## Arabidopsis thaliana ANN1 (Annexin D1)

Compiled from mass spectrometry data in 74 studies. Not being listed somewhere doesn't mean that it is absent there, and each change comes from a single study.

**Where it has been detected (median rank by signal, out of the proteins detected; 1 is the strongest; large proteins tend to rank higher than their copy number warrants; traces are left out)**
- cell suspension culture: no. 9 of 4800 (1 study)
- root: no. 45 of 4800 (7 studies, 5 to 500)
- cultured cells: no. 41 of 3500 (3 studies, 17 to 590)
- leaf trichomes: no. 38 of 940 (1 study)
- leaf epidermis: no. 76 of 3700 (1 study)
- leaf epidermis (Arabidopsis thaliana with Fusarium graminearum): no. 95 of 3600 (1 study)
- seedling: no. 190 of 3800 (21 studies, middle half 120 to 320)
- leaf: no. 180 of 2300 (16 studies, middle half 130 to 370)
- seedling (Arabidopsis thaliana with Actinacidiphila bryophytorum): no. 240 of 2400 (1 study)
- whole plant: no. 350 of 4600 (5 studies, 51 to 400)
- seedling (Arabidopsis thaliana with Actinacidiphila cocklensis): no. 260 of 2400 (1 study)
- shoot: no. 360 of 4400 (5 studies, 22 to 2300)
- rosette: no. 500 of 2500 (5 studies, 250 to 1600)
- seed: no. 690 of 4600 (2 studies, 670 to 720)
- dry seed: no. 1300 of 2800 (1 study)

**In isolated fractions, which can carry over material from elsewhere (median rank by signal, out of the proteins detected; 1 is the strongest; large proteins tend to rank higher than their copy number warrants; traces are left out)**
- leaf, Golgi apparatus: no. 7 of 730 (1 study)
- hypocotyl, cytosol: no. 22 of 2900 (1 study)
- cell suspension culture, soluble fraction: no. 78 of 6000 (1 study)
- hypocotyl, membranes: no. 51 of 910 (1 study)
- leaf, soluble fraction: no. 100 of 2000 (2 studies, 100 to 110)
- leaf, apoplastic fluid: no. 97 of 1300 (1 study)
- chloroplasts: no. 220 of 3700 (1 study)
- root, plasma membrane: no. 320 of 4800 (1 study)
- leaf, membranes: no. 240 of 2000 (2 studies, 130 to 360)
- cotyledon, soluble fraction: no. 390 of 1800 (1 study)
- cultured cells, clathrin-coated vesicles: no. 680 of 3400 (1 study)
- seed, polysomes: no. 1500 of 5300 (1 study)
- seed, monosomes: no. 1800 of 6300 (1 study)

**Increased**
- jasmonic acid vs control medium [chromatin-enriched fraction of 5-day-old etiolated Arabidopsis thaliana Col-0 seedling shoots]: 25x (n=2)
- low phosphate with jasmonic acid vs control medium [chromatin-enriched fraction of 5-day-old etiolated Arabidopsis thaliana Col-0 seedling shoots]: 19x (n=3)
- jasmonic acid vs control medium [chromatin-enriched fraction of 5-day-old etiolated Arabidopsis thaliana al6 mutant seedling shoots]: 11x (n=3)
- G. diazotrophicus PAL5 volatiles (21 days) vs no volatiles [roots of Arabidopsis thaliana seedlings]: 3.5x (n=3)
- 48 h vs 26 h after imbibition [seeds of Arabidopsis thaliana Col-0]: 3.1x (n=3)
- 72 h vs 48 h after imbibition [seeds of Arabidopsis thaliana Col-0]: 1.6x (n=3)
- imbibed (48 h) vs freshly harvested seeds, polysomal fraction [seeds of Arabidopsis thaliana accession Col-0]: 3.2x (n=3)
- gun1-101 clpc1 double mutant (20 days) vs wild type (11 days) [seedlings of Arabidopsis thaliana Col-0]: 1.5x (n=3)
- 72 h white light vs 0 h (etiolated) [whole seedlings of Arabidopsis thaliana Col-0 grown 3 days in the dark]: 1.5x (n=3)
- 96 h white light vs 0 h (etiolated) [whole seedlings of Arabidopsis thaliana Col-0 grown 3 days in the dark]: 1.7x (n=3)
- 150 mM NaCl for 2 days vs untreated, in Col-0 [seedlings of Arabidopsis thaliana Col-0]: 4.8x (n=3)
- 150 mM NaCl for 2 days vs untreated, in bes1-D [seedlings of Arabidopsis thaliana bes1-D mutant]: 4.2x (n=3)
- rof1 rof2 double mutant vs wild type, both at 22 °C [rof1 rof2 double mutant Arabidopsis thaliana seedlings vs wild-type Arabidopsis thaliana seedlings]: 2.4x (n=3)
- lincomycin vs untreated, in Col-0 [6-day-old Arabidopsis thaliana Col-0 seedlings]: 2.3x (n=3)
- lincomycin vs untreated, in gun1-102 mutant [6-day-old Arabidopsis thaliana gun1-102 mutant seedlings]: 2.2x (n=3)
- var1-1 mutant vs wild type, under cold stress at 12 °C [whole Arabidopsis thaliana plants]: 2.1x (n=3)
- light-grown vs dark-grown [Arabidopsis thaliana cell suspension cultures]: 1.7x (n=4)
- nitrogen starvation vs control with nitrogen [Arabidopsis thaliana Col-0 plants]: 1.6x (n=4)

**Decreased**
- phosphate vs phosphate-starved [Arabidopsis thaliana suspension cell cultures]: 2.8x (n=4)
- phosphite vs phosphate-starved [Arabidopsis thaliana suspension cell cultures]: 1.8x (n=4)
- phosphate vs phosphite [Arabidopsis thaliana suspension cell cultures]: 1.5x (n=4)
- 48 h phosphate resupply vs continued phosphate starvation [shoots of Arabidopsis thaliana seedlings]: 1.8x (n=4)

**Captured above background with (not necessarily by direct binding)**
- YFP-PAD4 pull-down vs YFP alone [GFP-trap pull-downs from rosette leaves of Arabidopsis thaliana 6 h after Pf0-1 avrRps4 infiltration]: 3x (n=4)
- SAG101-YFP pull-down vs YFP alone [GFP-trap pull-downs from rosette leaves of Arabidopsis thaliana 6 h after Pf0-1 avrRps4 infiltration]: 3.1x (n=4)

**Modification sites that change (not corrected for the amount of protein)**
- K169 ubiquitination (K-ε-GG) (Q9SYT0): dexamethasone (10 µM, 6 h, VND7 induction) vs mock, in VND7-VP16-GR line [10-day-old Arabidopsis thaliana seedlings]: 2x lower (n=4)